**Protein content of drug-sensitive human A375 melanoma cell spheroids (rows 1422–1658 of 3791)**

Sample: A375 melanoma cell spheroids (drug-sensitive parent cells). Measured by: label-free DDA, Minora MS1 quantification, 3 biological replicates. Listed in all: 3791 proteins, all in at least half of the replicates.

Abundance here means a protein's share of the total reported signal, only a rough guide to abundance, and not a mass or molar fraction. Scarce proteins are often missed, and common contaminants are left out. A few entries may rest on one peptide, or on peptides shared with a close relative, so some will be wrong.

| symbol | protein | share (ppm) |
| --- | --- | --- |
| FARSB | Phenylalanine--tRNA ligase beta subunit | 55 |
| XPOT | Exportin-T | 55 |
| ADRM1 | Proteasomal ubiquitin receptor ADRM1 | 55 |
| HOOK1 | Protein Hook homolog 1 | 55 |
| CISD2 | CDGSH iron-sulfur domain-containing protein 2 | 55 |
| ARFGAP1 | ADP-ribosylation factor GTPase-activating protein 1 | 55 |
| RAD23B | UV excision repair protein RAD23 homolog B | 55 |
| PPP1R12A | Protein phosphatase 1 regulatory subunit 12A | 55 |
| NFKB2 | Nuclear factor NF-kappa-B p100 subunit | 55 |
| AKR7A2 | Aflatoxin B1 aldehyde reductase member 2 | 55 |
| API5 | Apoptosis inhibitor 5 | 55 |
| RELA | Transcription factor p65 | 55 |
| EMILIN1 | EMILIN-1 | 55 |
| VPS13D | Vacuolar protein sorting-associated protein 13D | 55 |
| HPCAL1 | Hippocalcin-like protein 1 | 54 |
| PCNP | PEST proteolytic signal-containing nuclear protein | 54 |
| GLOD4 | Glyoxalase domain-containing protein 4 | 54 |
| SLC25A4 | ADP/ATP translocase 1 | 54 |
| SCO2 | Protein SCO2 homolog, mitochondrial | 54 |
| PRMT5 | Protein arginine N-methyltransferase 5 | 54 |
| ITGA1 | Integrin alpha-1 | 54 |
| MUC2 | Mucin-2 | 54 |
| DDX47 | Probable ATP-dependent RNA helicase DDX47 | 54 |
| MPDU1 | Mannose-P-dolichol utilization defect 1 protein | 53 |
| MACROD1 | ADP-ribose glycohydrolase MACROD1 | 53 |
| PNPT1 | Polyribonucleotide nucleotidyltransferase 1, mitochondrial | 53 |
| RPA2 | Replication protein A 32 kDa subunit | 53 |
| F8W031 | DUF3456 domain-containing protein | 53 |
| TIMM50 | Mitochondrial import inner membrane translocase subunit TIM50 | 53 |
| CNDP2 | Cytosolic non-specific dipeptidase | 53 |
| ZNF326 | DBIRD complex subunit ZNF326 | 53 |
| SRP54 | Signal recognition particle subunit SRP54 | 52 |
| RPL7L1 | Ribosomal protein uL30-like | 52 |
| CLINT1 | Clathrin interactor 1 | 52 |
| SF3A2 | Splicing factor 3A subunit 2 | 52 |
| PPFIBP1 | Liprin-beta-1 | 52 |
| PRRC2C | Protein PRRC2C | 52 |
| EIF5 | Eukaryotic translation initiation factor 5 | 52 |
| PFN2 | Profilin | 52 |
| SPRY4 | Protein sprouty homolog 4 | 52 |
| ITGA2 | Integrin alpha-2 | 52 |
| PTDSS1 | Phosphatidylserine synthase 1 | 51 |
| RAB34 | Ras-related protein Rab-34 | 51 |
| ILVBL | 2-hydroxyacyl-CoA lyase 2 | 51 |
| SEC24A | Protein transport protein Sec24A | 51 |
| SAR1B | Small COPII coat GTPase SAR1B | 51 |
| AASDHPPT | L-aminoadipate-semialdehyde dehydrogenase-phosphopantetheinyl transferase | 51 |
| NOLC1 | Nucleolar and coiled-body phosphoprotein 1 | 51 |
| PSMD8 | 26S proteasome non-ATPase regulatory subunit 8 | 51 |
| ALDH1B1 | Aldehyde dehydrogenase X, mitochondrial | 51 |
| BAX | Apoptosis regulator BAX | 51 |
| BLVRB | Flavin reductase (NADPH) | 50 |
| ACAA2 | 3-ketoacyl-CoA thiolase, mitochondrial | 50 |
| DRG1 | Developmentally-regulated GTP-binding protein 1 | 50 |
| COPS3 | COP9 signalosome complex subunit 3 | 50 |
| TWF1 | Twinfilin-1 | 50 |
| NUBP2 | Cytosolic Fe-S cluster assembly factor NUBP2 | 50 |
| DNAJC10 | DnaJ homolog subfamily C member 10 | 50 |
| AKR1C2 | Aldo-keto reductase family 1 member C2 | 49 |
| MPHOSPH10 | U3 small nucleolar ribonucleoprotein protein MPP10 | 49 |
| RAB21 | Ras-related protein Rab-21 | 49 |
| COPS5 | COP9 signalosome complex subunit 5 | 49 |
| ATP6V1C1 | V-type proton ATPase subunit C 1 | 49 |
| INTS3 | Integrator complex subunit 3 | 49 |
| CAPNS1 | Calpain small subunit 1 | 49 |
| CHCHD2P9 | Putative coiled-coil-helix-coiled-coil-helix domain-containing protein CHCHD2P9, mitochondrial | 49 |
| CTHRC1 | Collagen triple helix repeat-containing protein 1 | 49 |
| ATPAF1 | ATP synthase mitochondrial F1 complex assembly factor 1 | 49 |
| POLR2A | DNA-directed RNA polymerase II subunit RPB1 | 49 |
| ZRANB2 | Zinc finger Ran-binding domain-containing protein 2 | 49 |
| NUP85 | Nuclear pore complex protein Nup85 | 48 |
| SUPV3L1 | ATP-dependent RNA helicase SUPV3L1, mitochondrial | 48 |
| AGBL2 | Cytosolic carboxypeptidase 2 | 48 |
| EIF4A2 | Eukaryotic initiation factor 4A-II | 48 |
| PSAT1 | Phosphoserine aminotransferase | 48 |
| ECHDC1 | Ethylmalonyl-CoA decarboxylase | 48 |
| MT-ND5 | NADH-ubiquinone oxidoreductase chain 5 | 48 |
| PRKACA | cAMP-dependent protein kinase catalytic subunit alpha | 48 |
| NUP214 | Nuclear pore complex protein Nup214 | 48 |
| EIF3J | Eukaryotic translation initiation factor 3 subunit J | 48 |
| LRPAP1 | Alpha-2-macroglobulin receptor-associated protein | 48 |
| ANKH | Mineralization regulator ANKH | 48 |
| FKBP8 | Peptidyl-prolyl cis-trans isomerase FKBP8 | 48 |
| TCIRG1 | V-type proton ATPase 116 kDa subunit a 3 | 48 |
| SRRM1 | Serine/arginine repetitive matrix protein 1 | 48 |
| MAP2K3 | Dual specificity mitogen-activated protein kinase kinase 3 | 47 |
| MBNL1 | Muscleblind-like protein 1 | 47 |
| NUP50 | Nuclear pore complex protein Nup50 | 47 |
| BYSL | Bystin | 47 |
| TBL3 | Transducin beta-like protein 3 | 47 |
| ISOC2 | Isochorismatase domain-containing protein 2 | 47 |
| GNPNAT1 | Glucosamine 6-phosphate N-acetyltransferase | 47 |
| DBN1 | Drebrin | 47 |
| RPL22L1 | 60S ribosomal protein L22-like 1 | 47 |
| KLC1 | Kinesin light chain 1 | 47 |
| NDUFA8 | NADH dehydrogenase [ubiquinone] 1 alpha subcomplex subunit 8 | 46 |
| MSI2 | RNA-binding protein Musashi homolog 2 | 46 |
| MTREX | Exosome RNA helicase MTR4 | 46 |
| SNX2 | Sorting nexin-2 | 46 |
| SLC2A13 | Proton myo-inositol cotransporter | 46 |
| RRS1 | Ribosome biogenesis regulatory protein homolog | 46 |
| YBX3 | Y-box-binding protein 3 | 46 |
| KIN | DNA/RNA-binding protein KIN17 | 46 |
| SPAG9 | C-Jun-amino-terminal kinase-interacting protein 4 | 46 |
| GIPC1 | PDZ domain-containing protein GIPC1 | 46 |
| LAMA5 | Laminin subunit alpha-5 | 46 |
| ARF5 | ADP-ribosylation factor 5 | 46 |
| YTHDF2 | YTH domain-containing family protein 2 | 46 |
| IMPA1 | Inositol-1-monophosphatase | 46 |
| CNOT1 | CCR4-NOT transcription complex subunit 1 | 45 |
| PPIH | Peptidyl-prolyl cis-trans isomerase | 45 |
| TMX1 | Thioredoxin-related transmembrane protein 1 | 45 |
| S100A10 | Protein S100-A10 | 45 |
| KRR1 | KRR1 small subunit processome component homolog | 45 |
| CTNND1 | Catenin delta-1 | 45 |
| SUCLA2 | Succinate--CoA ligase | 45 |
| CRKL | Crk-like protein | 45 |
| PHPT1 | 14 kDa phosphohistidine phosphatase | 45 |
| METAP2 | Methionine aminopeptidase 2 | 45 |
| TMEM245 | Transmembrane protein 245 | 45 |
| UQCRFS1 | Cytochrome b-c1 complex subunit Rieske, mitochondrial | 45 |
| STMN1 | Stathmin | 45 |
| DYNC1I2 | Cytoplasmic dynein 1 intermediate chain 2 | 45 |
| UFD1 | Ubiquitin recognition factor in ER-associated degradation protein 1 | 44 |
| RRAGA | Ras-related GTP-binding protein A | 44 |
| CSTF3 | Cleavage stimulation factor subunit 3 | 44 |
| EXOSC10 | Exosome complex component 10 | 44 |
| NXF5 | Nuclear RNA export factor 5 | 44 |
| SLC39A14 | Metal cation symporter ZIP14 | 44 |
| PI4K2A | Phosphatidylinositol 4-kinase type 2-alpha | 44 |
| AGK | Acylglycerol kinase, mitochondrial | 44 |
| GRWD1 | Glutamate-rich WD repeat-containing protein 1 | 44 |
| OXSR1 | Serine/threonine-protein kinase OSR1 | 44 |
| NDUFAF7 | Protein arginine methyltransferase NDUFAF7, mitochondrial | 43 |
| MAGED2 | Melanoma-associated antigen D2 | 43 |
| DERL2 | Derlin-2 | 43 |
| SPCS3 | Signal peptidase complex subunit 3 | 43 |
| MT2A | Metallothionein-2 | 43 |
| MFGE8 | Lactadherin | 43 |
| GATAD2B | Transcriptional repressor p66-beta | 43 |
| CTTNBP2 | Cortactin-binding protein 2 | 43 |
| HMGN2 | Non-histone chromosomal protein HMG-17 | 43 |
| GSK3B | Glycogen synthase kinase-3 beta | 43 |
| CDV3 | Protein CDV3 homolog | 43 |
| OSBP | Oxysterol-binding protein 1 | 43 |
| MESD | LRP chaperone MESD | 43 |
| CTBP2 | C-terminal-binding protein 2 | 43 |
| GPRC5A | Retinoic acid-induced protein 3 | 43 |
| PDLIM7 | PDZ and LIM domain protein 7 | 43 |
| ATP5ME | ATP synthase F(0) complex subunit e, mitochondrial | 43 |
| NIP7 | 60S ribosome subunit biogenesis protein NIP7 homolog | 42 |
| NSFL1C | NSFL1 cofactor p47 | 42 |
| SMARCE1 | SWI/SNF-related matrix-associated actin-dependent regulator of chromatin subfamily E member 1 | 42 |
| B4DLN1 | cDNA FLJ60124, highly similar to Mitochondrial dicarboxylate carrier | 42 |
| USP9X | Ubiquitin carboxyl-terminal hydrolase 9X | 42 |
| EDIL3 | EGF-like repeat and discoidin I-like domain-containing protein 3 | 42 |
| EIF2AK2 | Interferon-induced, double-stranded RNA-activated protein kinase | 42 |
| ZC3HAV1 | Zinc finger CCCH-type antiviral protein 1 | 42 |
| SAMHD1 | Deoxynucleoside triphosphate triphosphohydrolase SAMHD1 | 42 |
| MAN2C1 | Alpha-mannosidase 2C1 | 42 |
| SDCBP | Syndecan binding protein (Syntenin), isoform CRA_a | 42 |
| HMGN1 | Non-histone chromosomal protein HMG-14 | 42 |
| BCAT2 | Branched-chain-amino-acid aminotransferase | 42 |
| DNAJC8 | DnaJ homolog subfamily C member 8 | 41 |
| TMEM109 | Voltage-gated monoatomic cation channel TMEM109 | 41 |
| SMC2 | Structural maintenance of chromosomes protein 2 | 41 |
| FHOD1 | FH1/FH2 domain-containing protein 1 | 41 |
| CUL4A | Cullin-4A | 41 |
| SNX6 | Sorting nexin-6 | 41 |
| PDS5A | Sister chromatid cohesion protein PDS5 homolog A | 41 |
| RALA | Ras-related protein Ral-A | 41 |
| SOX5 | Transcription factor SOX-5 | 41 |
| EPPK1 | Epiplakin | 41 |
| ABR | Active breakpoint cluster region-related protein | 41 |
| EIF1 | Eukaryotic translation initiation factor 1 | 41 |
| PYM1 | Partner of Y14 and mago | 41 |
| DAP3 | Small ribosomal subunit protein mS29 | 41 |
| UROD | Uroporphyrinogen decarboxylase | 41 |
| RPLP1 | Large ribosomal subunit protein P1 | 40 |
| RNMT | mRNA cap guanine-N(7) methyltransferase | 40 |
| RPF2 | Ribosome production factor 2 homolog | 40 |
| AHCYL1 | S-adenosylhomocysteine hydrolase-like protein 1 | 40 |
| GSDMD | Gasdermin-D | 40 |
| ABCB7 | ATP-binding cassette sub-family B member 7, mitochondrial | 40 |
| BZW1 | Basic leucine zipper and W2 domain-containing protein 1 | 40 |
| BROX | BRO1 domain-containing protein BROX | 40 |
| NAA10 | N-alpha-acetyltransferase 10 | 40 |
| KRT20 | Keratin, type I cytoskeletal 20 | 40 |
| SLC45A2 | Membrane-associated transporter protein | 40 |
| TMEM205 | Transmembrane protein 205 | 40 |
| NDUFA13 | NADH dehydrogenase [ubiquinone] 1 alpha subcomplex subunit 13 | 40 |
| UBTF | Nucleolar transcription factor 1 | 40 |
| GRSF1 | G-rich sequence factor 1 | 40 |
| MICOS13 | MICOS complex subunit MIC13 | 39 |
| ARL1 | ADP-ribosylation factor-like protein 1 | 39 |
| PSAP | Prosaposin | 39 |
| NOC2L | Nucleolar complex protein 2 homolog | 39 |
| SART1 | U4/U6.U5 tri-snRNP-associated protein 1 | 39 |
| NDUFS5 | NADH dehydrogenase [ubiquinone] iron-sulfur protein 5 | 39 |
| PON2 | Paraoxonase 2, isoform CRA_a | 39 |
| COPS7B | COP9 signalosome complex subunit 7b | 39 |
| NUP107 | Nuclear pore complex protein Nup107 | 39 |
| GOLGA3 | Golgin subfamily A member 3 | 39 |
| PPM1F | Protein phosphatase 1F | 39 |
| MRPL43 | 39S ribosomal protein L43, mitochondrial | 38 |
| SLC1A5 | Neutral amino acid transporter B(0) | 38 |
| EMG1 | Ribosomal RNA small subunit methyltransferase NEP1 | 38 |
| NHLRC2 | NHL repeat-containing protein 2 | 38 |
| SF3B6 | Splicing factor 3B subunit 6 | 38 |
| WDR43 | WD repeat-containing protein 43 | 38 |
| GOLGB1 | Golgin subfamily B member 1 | 38 |
| PPP1CA | Serine/threonine-protein phosphatase PP1-alpha catalytic subunit | 38 |
| BAZ1B | Tyrosine-protein kinase BAZ1B | 38 |
| SMU1 | WD40 repeat-containing protein SMU1 | 38 |
| ATAD3B | ATPase family AAA domain-containing protein 3B | 38 |
| ARL3 | ADP-ribosylation factor-like protein 3 | 38 |
| PAFAH1B2 | Platelet-activating factor acetylhydrolase IB subunit alpha2 | 38 |
| HGS | Hepatocyte growth factor-regulated tyrosine kinase substrate | 38 |
| E9PLN8 | VKc domain-containing protein | 38 |
| PDXK | Pyridoxal kinase | 38 |
| COL4A1 | Collagen alpha-1(IV) chain | 37 |
| FIP1L1 | Pre-mRNA 3'-end-processing factor FIP1 | 37 |
| PRPF38A | Pre-mRNA-splicing factor 38A | 37 |
| FXR1 | Fragile X mental retardation syndrome-related protein 1 | 37 |
| RHOC | Rho-related GTP-binding protein RhoC | 37 |
| UFM1 | Ubiquitin-fold modifier 1 | 37 |
| TIGAR | Fructose-2,6-bisphosphatase TIGAR | 37 |
| SIAE | Sialate O-acetylesterase | 37 |
| CNN2 | Calponin | 37 |
| PRPF4 | U4/U6 small nuclear ribonucleoprotein Prp4 | 37 |
| DYNLL1 | Dynein light chain 1, cytoplasmic | 37 |
| ITPRID2 | Protein ITPRID2 | 37 |
| HAS1 | Hyaluronan synthase 1 | 37 |
| SMARCC2 | SWI/SNF complex subunit SMARCC2 | 37 |
| DNAJC11 | DnaJ homolog subfamily C member 11 | 37 |
| ERGIC3 | Endoplasmic reticulum-Golgi intermediate compartment protein 3 | 37 |
| UBXN1 | UBX domain-containing protein 1 | 37 |